Title: Cilia-targeted versus untargeted BioID2 proximity labelling in Dlg1 knockout mouse IMCD3 kidney cells

DLG1 is a PDZ-domain scaffold of the Scribble polarity complex. Mouse IMCD3 kidney epithelial cells lacking Dlg1 through CRISPR/Cas9 expressed BioID2 either fused to a cilium-targeting NPHP3 fragment (residues 1–203) or alone. After serum withdrawal to induce cilia and overnight biotin labelling, biotinylated proteins were captured on streptavidin and identified by label-free mass spectrometry.

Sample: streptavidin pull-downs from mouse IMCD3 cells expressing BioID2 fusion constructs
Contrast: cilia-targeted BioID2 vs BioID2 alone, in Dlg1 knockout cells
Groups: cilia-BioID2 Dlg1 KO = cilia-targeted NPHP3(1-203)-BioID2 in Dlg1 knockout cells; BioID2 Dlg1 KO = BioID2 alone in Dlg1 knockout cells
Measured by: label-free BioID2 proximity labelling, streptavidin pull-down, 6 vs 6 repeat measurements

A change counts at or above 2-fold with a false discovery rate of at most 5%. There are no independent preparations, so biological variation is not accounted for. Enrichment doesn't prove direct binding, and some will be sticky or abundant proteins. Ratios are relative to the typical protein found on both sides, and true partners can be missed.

Of 1505 proteins compared, 45 were enriched.

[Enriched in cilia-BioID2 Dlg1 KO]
symbol	name	factor	replicates_agreeing
Unc119	Protein unc-119 homolog A	620x	6/6
Iqce	IQ domain-containing protein E	120x	6/6
Ccdc198	Factor associated with metabolism and energy	35x	6/6
Ccdc88a	Girdin	32x	6/6
Sult1c2	Sulfotransferase 1C2	5.4x	6/6
Atp5mj	ATP synthase F(0) complex subunit j, mitochondrial	3.1x	5/5
Fam171a2	Protein FAM171A2	2.8x	6/6
Traf3ip1	TRAF3-interacting protein 1	2.8x	6/6
Dbt	Lipoamide acyltransferase component of branched-chain alpha-keto acid dehydrogenase complex, mitochondrial	2.7x	6/6
Igf2r	Cation-independent mannose-6-phosphate receptor	2.6x	6/6
Aldoa	Fructose-bisphosphate aldolase A	2.6x	6/6
Ythdf3	YTH domain-containing family protein 3	2.5x	6/6
Cxadr	Coxsackievirus and adenovirus receptor homolog	2.5x	6/6
Ppl	Periplakin	2.4x	6/6
Ptpn13	Tyrosine-protein phosphatase non-receptor type 13	2.4x	6/6
Dlst	Dihydrolipoyllysine-residue succinyltransferase component of 2-oxoglutarate dehydrogenase complex, mitochondrial	2.3x	6/6
Rab7a	Ras-related protein Rab-7a	2.3x	6/6
Axin1	Axin-1	2.3x	5/5
Isyna1	Inositol-3-phosphate synthase 1	2.3x	6/6
Stat3	Signal transducer and activator of transcription 3	2.2x	3/3
Hagh	Hydroxyacylglutathione hydrolase, mitochondrial	2.2x	6/6
Vangl1	Vang-like protein 1	2.2x	6/6
Lemd2	LEM domain-containing protein 2	2.1x	5/5
Flnc	Filamin-C	2.1x	6/6
Fau	Ubiquitin-like FUBI-ribosomal protein eS30 fusion protein	2.1x	6/6
Pcmt1	Protein-L-isoaspartate(D-aspartate) O-methyltransferase	2.1x	6/6
Gli3	Transcriptional activator GLI3	2.1x	6/6
Ogdh	2-oxoglutarate dehydrogenase complex component E1	2.1x	6/6
Cltc	Clathrin heavy chain 1	2.1x	6/6
Mrpl39	Large ribosomal subunit protein mL39	2.1x	6/6
Dnajb11	DnaJ homolog subfamily B member 11	2.1x	6/6
Rac1/Rac2/Rac3	Ras-related C3 botulinum toxin substrate 1	2.1x	2/2
Lca5	Lebercilin	2x	6/6
Rps26	Small ribosomal subunit protein eS26	2x	4/4
Pccb	Propionyl-CoA carboxylase beta chain, mitochondrial	2x	6/6
Adrm1	Proteasomal ubiquitin receptor ADRM1	2x	6/6

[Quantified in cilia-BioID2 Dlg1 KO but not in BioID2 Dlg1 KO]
gene	description	replicates_detected
Uap1l1	UDP-N-acetylhexosamine pyrophosphorylase-like protein 1	6/6
Efcab7	EF-hand calcium-binding domain-containing protein 7	6/6
Ptms	Parathymosin	6/6
Csnk1e	Casein kinase I isoform epsilon	5/6
Inpp5e	Phosphatidylinositol polyphosphate 5-phosphatase type IV	5/6
Ttc23	Tetratricopeptide repeat protein 23	6/6
Kirrel1	Kin of IRRE-like protein 1	6/6
Ldhb	L-lactate dehydrogenase B chain	5/6
Cnbp	CCHC-type zinc finger nucleic acid binding protein	5/6

UNC119, which binds the myristoylated NPHP3 N-terminus, and the ciliary protein IQCE are the most strongly enriched with the ciliary bait, and INPP5E, a classic ciliary membrane phosphatase, is detected only with it. The two knockout lines were derived as separate clones from different parental lines, so some differences may reflect clone-to-clone variation rather than ciliary proximity.